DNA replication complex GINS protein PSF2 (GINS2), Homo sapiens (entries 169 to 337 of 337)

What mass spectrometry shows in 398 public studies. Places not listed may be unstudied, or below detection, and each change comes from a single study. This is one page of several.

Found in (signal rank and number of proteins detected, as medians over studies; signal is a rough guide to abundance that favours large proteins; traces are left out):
• SNU-C5 cells (Homo sapiens with Escherichia coli); #4900 of 9100 (1 study)
• HT-1080 cells; #4200 of 6600 (2 studies, 2900 to 5400)
• iPSC-derived cardiac cells; #4300 of 6800 (1 study)
• EOL-1 cells; #3900 of 5900 (1 study)
• colon organoids; #4500 of 7500 (1 study)
• CD8+ CAR-T cells; #4100 of 6400 (1 study)
• tumor pericytes; #3900 of 5600 (1 study)
• Ewing sarcoma xenograft tumors (Homo sapiens with Mus musculus); #3900 of 5600 (1 study)
• Calu-3 cells; #4500 of 7400 (2 studies, 4100 to 4800)
• ovarian tumor; #4900 of 8900 (1 study)
• iPSC-derived macrophages; #5000 of 9100 (1 study)
• 1BR3-hTERT cells; #4500 of 7400 (1 study)
• SNU-C5 cells; #4700 of 8000 (1 study)
• Calu-3 cells (Homo sapiens with Severe acute respiratory syndrome coronavirus 2); #4700 of 7400 (3 studies, 4000 to 5100)
• AsPC-1 cells; #4500 of 6700 (1 study)
• foreskin fibroblasts; #5200 of 8800 (1 study)
• colorectal cancer organoids; #4300 of 6200 (1 study)
• cancer-associated fibroblasts; #4400 of 6400 (1 study)
• BJ-5ta cells; #4400 of 6400 (1 study)
• U1 cells (Homo sapiens with Human immunodeficiency virus 1); #4500 of 6400 (1 study)
• NCI-H929 cells; #5100 of 8500 (1 study)
• SNU-423 cells; #4500 of 6600 (1 study)
• SEM cells; #5100 of 8100 (1 study)
• NCI-H660 cells; #5500 of 9500 (1 study)
• SaOS-2 cells; #4700 of 7000 (1 study)
• MCF10A cells; #5200 of 8400 (2 studies, 4600 to 5800)
• A-498 cells; #4900 of 7400 (1 study)
• LS180 cells; #6000 of 11000 (1 study)
• fibroblasts (Homo sapiens with Murine respirovirus); #5000 of 7300 (1 study)
• fibroblasts; #5000 of 7500 (2 studies, 5000 to 5100)
• SW620 cells; #5200 of 7900 (1 study)
• NCI-H1568 cells; #5000 of 7200 (1 study)
• medulloblastoma; #5400 of 8200 (1 study)
• medulloblastoma tumor; #5400 of 8300 (1 study)
• Ewing sarcoma cells; #5100 of 7300 (1 study)
• SW1463 cells; #5700 of 8600 (1 study)
• SU.86.86 cells; #5500 of 7900 (1 study)
• colorectal tumor; #6300 of 10000 (1 study)
• brain endothelial cells; #5800 of 8500 (1 study)
• aortic endothelial cells; #6000 of 8600 (1 study)

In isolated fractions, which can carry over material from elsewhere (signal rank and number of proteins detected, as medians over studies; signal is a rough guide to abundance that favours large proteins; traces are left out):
• BLaER1 cells, chromatin; #850 of 4800 (1 study)
• IMR-90 cells, soluble fraction; #1100 of 7100 (1 study)
• naive pluripotent stem cells, chromatin; #1300 of 5600 (1 study)
• LS1034 cells, culture medium; #1600 of 5700 (1 study)

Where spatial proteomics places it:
• cytosol (UniProt gives nucleus and chromosome); U2OS cells, HEK293 cells, CFBE41o- cells
• nucleus; NCI-H1568 cells, NCI-H2009 cells
• cytosol, including cytoskeleton (UniProt gives nucleus and chromosome); HCC827 cells, NCI-H322 cells

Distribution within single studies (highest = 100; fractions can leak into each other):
• haematopoietic and lymphoid cancer cell lines 100, thyroid cancer cells 62, breast cancer cell lines 56, biliary tract cancer cell lines 54, down to pleura cancer cell lines 24
• HCC1954 cells 100, HCC1937 cells 81, HCC1569 cells 70, LCC2 cells 70, down to SK-BR-3 cells 39
• SUM149PT cells 100, HCC38 cells 91, CAL-51 cells 90, T47D cells 76, down to HCC1419 cells 49
• HCC1937 cells 100, BT-549 cells 68, MDA-MB-468 cells 57, MDA-MB-453 cells 53, down to MDA-MB-231 cells 39
• embryonic stem cells 100, embryoid bodies 79, foreskin fibroblasts 39
• embryonic stem cells 100, embryoid bodies 78, foreskin fibroblasts 56
• RS4;11 cells 100, SD-1 cells 87, SET-2 cells 77, PL-21 cells 70, down to ME-1 cells 17
• SH-4 cells 100, SK-MEL-1 cells 54, RPMI-7951 cells 42, A375 cells 28, down to G-361 cells 18
• KYSE-270 cells 100, SU.86.86 cells 25, COR-L24 cells 17, TT cells 5
• HEK293T cells 100, Jurkat cells 64, CAL-33 cells 30, SK-N-AS cells 25
• PH5CH hepatocytes 100, HLE cells 79, Huh7 cells 52, HuH-1 cells 33, down to PLC/PRF/5 cells 10
• A431 cells 100, Jurkat cells 89, K562 cells 85, BLM cells 77, down to SK-MEL-2 cells 49
• HPAC cells 100, MIA PaCa-2 cells 69, AsPC-1 cells 31, Panc 10.05 cells 17, down to PANC-1 cells 4
• PH5CM-LTb1 cells 100, PH5CH-LTm cells 97, PH5CH cells 92, HLE cells 73, down to PLC/PRF/5 cells 9
• fractions of neural stem cells: cytosol 100, whole 82, nucleus 29

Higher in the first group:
• 22Rv1 prostate cancer cells vs benign RWPE-1 cells, both in MEM — human 22Rv1 prostate cancer cells vs human RWPE-1 benign prostate epithelial cells — 2.8× (n=3)
• AAV5 triple transfection (72 h) vs mock transfection — human FreeStyle 293-F (HEK293) suspension cells — 1.6× (n=3)
• NCGC-6782 (1 µM, 24 h) vs DMSO — human HT-1080 cells — 1.9× (n=4)
• 10 h (G2) vs 0 h after release from palbociclib arrest — human hTERT-RPE-1 cells synchronised with palbociclib — 1.4× (n=2)
• 15 h (M/early G1) vs 0 h after release from palbociclib arrest — human hTERT-RPE-1 cells synchronised with palbociclib — 1.5× (n=2)
• CCPG1 loss added to FAM134A/B/C and TEX264 quadruple knockout (quintuple vs quadruple knockout) — day-12 induced neurons derived from human H9 embryonic stem cells — 1.3× (n=3)
• iPSC 201B7 vs parental dermal fibroblasts — human induced pluripotent stem cells 201B7 vs human dermal fibroblasts HDF1388 in culture — 9.2× (n=3)
• chronic BRAF-inhibitor resistant vs parental, both DMSO-treated — human K029A melanoma cells — 1.8× (n=3)
• pitavastatin plus GGPP vs pitavastatin alone, in BRAF-inhibitor resistant cells — human K029A melanoma cells — 1.4× (n=3)
• MALAT1 knockdown vs negative control — human LM3 hepatocellular carcinoma cells — quantified only in MALAT1 knockdown (n=3)
• LNCaP prostate cancer cells vs benign RWPE-1 cells, both in MEM — human LNCaP prostate cancer cells vs human RWPE-1 benign prostate epithelial cells — 1.9× (n=3)
• squamous cell carcinoma vs adenocarcinoma — early-stage non-small cell lung cancer tumours — 1.5× (n=32)
• large cell carcinoma vs adenocarcinoma — early-stage non-small cell lung cancer tumours — 1.6× (n=22)
• large cell neuroendocrine carcinoma vs adenocarcinoma — early-stage non-small cell lung cancer tumours — 2.3× (n=10)
• cisplatin-resistant vs cisplatin-sensitive — human MDA-MB-231 triple-negative breast cancer cells — 1.6× (n=3)
• 5 uM brequinar (7 days) vs DMSO — human PaTu-8902 pancreatic cancer cells — 1.9× (n=3)
• fragile X syndrome vs control — neurons differentiated from human pluripotent stem cells — quantified only in FXS (n=4)
• STAU1 knockdown vs control — human RD embryonal rhabdomyosarcoma cells — 1.5× (n=3)
• chemotherapy vs DMSO — human SW620 colorectal adenocarcinoma cells expressing HLA-A*03:01 — 1.9× (n=3)
• temozolomide for 6 days vs untreated — human U251 glioblastoma cells under continuous temozolomide treatment — 1.5× (n=5)
• H2O2 (60 min) vs untreated — chromatin fraction of human U2OS cells — 1.5× (n=4)

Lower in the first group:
• 6 Gy irradiation (48 h) vs untreated, in PBRM1 knockout cells — human 1BR3-hTERT immortalized fibroblasts — 2.4× (n=2)
• gefitinib (48 h) vs untreated, both with control siRNA — human A431 epidermoid carcinoma cells — 1.3× (n=3)
• cisplatin vs dimethylformamide vehicle — human A549 lung carcinoma cells — 1.8× (n=5)
• tazemetostat vs DMSO, wild-type HIV-1 infection — human CD4+ T cells infected in vitro with wild-type HIV-1 — 1.7× (n=6)
• 3 µM Compound X (18 h) vs DMSO vehicle — primary human intrahepatic cholangiocytes grown in culture — 1.9× (n=3)
• differentiated cells vs stem cells — differentiated epithelial cells of human colon organoids grown in vitro vs stem cells of human colon organoids grown in vitro — 1.7× (n=3)
• cortical organoids (IDMA medium) vs undifferentiated iPSCs — 10-week cortical organoids differentiated from human induced pluripotent stem cells vs human induced pluripotent stem cells (UCLiOO017-A-1 line) — quantified only in iPSC (n=3)
• Torin plus ATR inhibitor vs Torin alone — cultured human cells (FamB set) — 1.5× (n=4)
• 14 days of differentiation (PBS) vs undifferentiated — human neural stem cells differentiated in culture for 14 days vs human neural stem cells in culture — 2× (n=3)
• YRDC knockdown vs control knockdown, both in high threonine medium — human GSC456 glioblastoma stem cells — 1.5× (n=4)
• gefitinib-resistant HCC827/GR vs parental HCC827 — human HCC827 lung adenocarcinoma cells — 2.3× (n=3)
• indisulam (24 h) vs DMSO — human HCT116 cells — 2.1× (n=6)
• diclofenac vs DMSO vehicle — human HepG2 hepatoma cells — 1.5× (n=3)
• MVA infection with cytosine arabinoside (18 h) vs mock-infected — human HFFF-TERT telomerase-immortalised foreskin fibroblasts — 1.4× (n=2)
• narciclasine (24 h) vs DMSO — human HMC3 microglial cells — 1.8× (n=3)
• PHD2 and GSTP1 double knockout vs control — human HT29 colorectal cancer cells — 2× (n=3)
• replicative senescent vs proliferative — NP-40-soluble fraction of human IMR90 lung fibroblasts — 2.9× (n=4)
• replicative senescent vs proliferative, both ATP-supplemented — NP-40-soluble fraction of human IMR90 lung fibroblasts — 2.3× (n=4)
• replicative senescent vs proliferative — total lysate of human IMR90 lung fibroblasts — 2.5× (n=4)
• Inflachromene (5 days) vs untreated — proliferative early-passage human IMR90 lung fibroblasts — quantified only in untreated (n=3)
• serum starvation (0.01% FBS, 1 day) vs complete medium — proliferative early-passage human IMR90 lung fibroblasts — 3.3× (n=3)
• hydrogen peroxide (2 h, lysed 24 h later) vs untreated — proliferative early-passage human IMR90 lung fibroblasts — 1.6× (n=3)
• replicative senescence vs proliferative cells — human IMR90 lung fibroblasts — 1.5× (n=4)
• induced hepatocytes vs iPSCs, both control — induced hepatocytes differentiated from human iPSCs in culture vs human induced pluripotent stem cells — quantified only in iPSC control (n=5)
• Ngn2-induced neurons (18 days) vs hiPSCs — human hiPSC-derived Ngn2-induced neurons vs human hiPSCs — 24× (n=2)
• day 4 vs day 0 of neuronal differentiation — H9 human embryonic stem cells differentiating into induced neurons by NGN2 induction — 1.4× (n=2)
• day 8 vs day 0 of neuronal differentiation — H9 human embryonic stem cells differentiating into induced neurons by NGN2 induction — 1.7× (n=2)
• day 10 vs day 0 of neuronal differentiation — H9 human embryonic stem cells differentiating into induced neurons by NGN2 induction — 1.8× (n=2)
• day 12 vs day 0 of neuronal differentiation — H9 human embryonic stem cells differentiating into induced neurons by NGN2 induction — 2.1× (n=2)
• day 40 neurons vs undifferentiated iPSCs — human iPSC-derived NGN2-induced glial-free excitatory neurons (igNeurons) differentiated from iPSCs — 2× (n=3)
• day 7 of neuronal induction vs undifferentiated iPSCs — human iPSC-derived cells carrying doxycycline-inducible NGN2, cultured feeder-free — quantified only in iPSC (n=3)
• day 14 of neuronal induction vs undifferentiated iPSCs — human iPSC-derived cells carrying doxycycline-inducible NGN2, cultured feeder-free — 2× (n=3)
• day 60 vs day 5 of maturation, cTnC D65A mutant — human iPSC-derived cardiomyocytes — 3.2× (n=3)
• day 28 of neuronal differentiation vs undifferentiated iPSCs — human KOLF2.1J iPSCs differentiated into neurons in culture — quantified only in day 0 (n=5)
• day 5 vs day 0 of doxycycline-induced NGN3 differentiation — human NGN3-inducible iPSC-derived neurons (NGN3m line) differentiated in culture — 3× (n=3)
• day 5 vs day 3 of doxycycline-induced NGN3 differentiation — human NGN3-inducible iPSC-derived neurons (NGN3m line) differentiated in culture — 2.6× (n=3)
• day 4 of differentiation vs day 0 iPSCs — human Ff-I01 iPSCs differentiated into hepatocyte-like cells in 2D culture — 2× (n=2)
• day 7 of differentiation vs day 0 iPSCs — human Ff-I01 iPSCs differentiated into hepatocyte-like cells in 2D culture — 3.2× (n=3)
• day 9 of differentiation vs day 0 iPSCs — human Ff-I01 iPSCs differentiated into hepatocyte-like cells in 2D culture — 3.9× (n=3)
• day 11 of differentiation vs day 0 iPSCs — human Ff-I01 iPSCs differentiated into hepatocyte-like cells in 2D culture — 5.2× (n=3); this study has 3 more such comparisons
• apical-out suspension culture vs Matrigel culture, both in differentiation medium for 6 days — human jejunal enteroids derived from adult stem cells — quantified only in Matrigel enteroids (n=4)
• pitavastatin (24 h) vs DMSO, in BRAF-inhibitor resistant cells — human K029A melanoma cells — 1.5× (n=3)
• compound T (48 h) vs DMSO — human LNCaP cells — 1.8× (n=3)
• day 15 of differentiation vs day 0, wild type — human LUHMES cells differentiated towards neurons in culture — 4.2× (n=3)
• FGF4 (24 h) vs control — human MCF-7 breast cancer cells — 1.6× (n=3)
• long-term estrogen deprivation vs parental regular medium — human MCF7 breast cancer cells — 1.6× (n=3)
• palbociclib (7 days) vs DMSO, in serum-containing medium — human MDA-MB-231 breast cancer cells — 3.3× (n=2)
• palbociclib (7 days) vs DMSO, serum-free medium for the last 24 h — human MDA-MB-231 breast cancer cells — 2.9× (n=3)
• palbociclib (24 h) vs DMSO — human MM.1S multiple myeloma cells — 1.3× (n=2)
• 100 nM crenolanib vs DMSO control — human MOLM-14 acute myeloid leukemia cells — 1.4× (n=3)
• crenolanib plus HPI-1 combination vs DMSO control — human MOLM-14 acute myeloid leukemia cells — 1.8× (n=3)
• ALKAL2 with lorlatinib vs ALKAL2 alone, 24 h — human NB1 neuroblastoma cells — 1.5× (n=2)
• DOT1L inhibitor plus EZH2 inhibitor vs DMSO — human OCI-Ly18 diffuse large B cell lymphoma cells — 2× (n=4)
• doxycycline-induced CDS2 knockout vs DMSO vehicle — human OMM2.5 uveal melanoma cells expressing Cas9 with a doxycycline-inducible CDS2 sgRNA — 2.2× (n=3)
• RMC-7977 (168 h) vs DMSO — human PANC-1 pancreatic cancer cells — 1.8× (n=3)
• sotorasib (3 days) vs DMSO — human pancreatic ductal adenocarcinoma cells — 1.7× (n=3)
• sotorasib (5 days) vs DMSO — human pancreatic ductal adenocarcinoma cells — 2.2× (n=3)
• JWJ-01-306 (5 days) vs DMSO — human pancreatic ductal adenocarcinoma cells — 1.6× (n=3)
• compound T (48 h) vs DMSO — human PC3 cells — 2.1× (n=3)
• β-boswellic acid (50 µM, 48 h) vs untreated — human PC-3 prostate cancer cells — 1.8× (n=3)
• differentiation for 10 days vs undifferentiated, wild type — human SH-SY5Y neuroblastoma cells — quantified only in WT undifferentiated (n=3)
• FB23-2 (8 µM, 24 h) vs DMSO — patient-derived SU-DIPGXIII diffuse midline glioma cells — quantified only in DMSO control (n=3)
• SW620 vs SW480 cells — human SW620 colorectal adenocarcinoma cells vs human SW480 colorectal adenocarcinoma cells — 1.3× (n=3)
• Nutlin-3a (24 h) vs DMSO, in parental cells — human U2OS osteosarcoma cells — 1.7× (n=10)
• Nutlin-3a (24 h) vs DMSO, in RFX7 knock-out cells — human U2OS osteosarcoma cells — 1.7× (n=10)
• 1 mM glyoxal (48 h) vs untreated — primary human umbilical vein endothelial cells (HUVEC) — 2.1× (n=4)

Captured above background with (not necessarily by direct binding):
• nsp1-BioID2 pull-down vs BioID2-HA control pull-down — streptavidin pull-downs of biotinylated proteins from human HEK293 cells expressing BioID2 fusions — quantified only in nsp1-BioID2 (n=2)
• FLAG-USP19 pull-down vs FLAG-MXRA8 pull-down — anti-FLAG pull-downs from human HEK293T cells — 4.2× (n=4)

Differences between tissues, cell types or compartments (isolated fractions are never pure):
• cancer-associated fibroblasts vs cancer cell lines — Homo sapiens — 2.5× lower (n=3)
• foreskin fibroblasts vs H9 embryonic stem cells — Homo sapiens — 2.6× lower (n=3)
• foreskin fibroblasts vs HS980 embryonic stem cells — Homo sapiens — 1.8× lower (n=3)
• HepG2 cells vs PH5CH hepatocytes — Homo sapiens — 4.8× lower (n=3)
• nucleus vs whole cell input — human neural stem cells — 2.6× lower (n=4)
• nucleus vs cytosol — human neural stem cells — 3.4× lower (n=4)
• PC3 vs 22RV1 cells, both vehicle controls in full medium — Homo sapiens — 2.4× lower (n=2)

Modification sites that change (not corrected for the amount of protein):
• S182 phosphorylation (Q9Y248): ionizing irradiation vs not irradiated, scrambled shRNA — human ACHN kidney cancer cells with scrambled shRNA — 9.4× higher (n=4)
• S182 phosphorylation (Q9Y248): ionizing irradiation vs not irradiated, RICTOR knockdown — human ACHN kidney cancer cells with RICTOR shRNA — 14× higher (n=4)
• S182 phosphorylation (Q9Y248): MRTX1257 (72 h) vs DMSO — human NCI-H358 lung cancer cells — 1.4× lower (n=4)
• S182 phosphorylation (Q9Y248): cardiac progenitor cell EVs (30 min) vs PBS — human HMEC-1 microvascular endothelial cells — 1.8× lower (n=3)
• S182 phosphorylation (Q9Y248): MRTX1257 (24 h) vs DMSO — human MIA PaCa-2 pancreatic cancer cells — 1.5× higher (n=4)
• S182 phosphorylation (Q9Y248): DYRK1A(WT)-SFB overexpression vs parental — human RPE-1 retinal pigment epithelial cells — 2.7× lower (n=4)
• S182 phosphorylation (Q9Y248): kinase-dead DYRK1A(K188R)-SFB vs wild-type DYRK1A-SFB overexpression — human RPE-1 retinal pigment epithelial cells — 2.3× higher (n=4)
• S182 phosphorylation (Q9Y248): ionizing irradiation vs untreated, urea lysis — human U2OS osteosarcoma cells — 22× higher (n=3)
• S182 phosphorylation (Q9Y248): ionizing irradiation vs untreated, RNA-Bee lysis — human U2OS osteosarcoma cells — 22× higher (n=3)
• T180 phosphorylation (Q9Y248): DYRK1A(WT)-SFB overexpression vs parental — human RPE-1 retinal pigment epithelial cells — 4.3× lower (n=4)
• T180 phosphorylation (Q9Y248): kinase-dead DYRK1A(K188R)-SFB vs wild-type DYRK1A-SFB overexpression — human RPE-1 retinal pigment epithelial cells — 2.9× higher (n=4)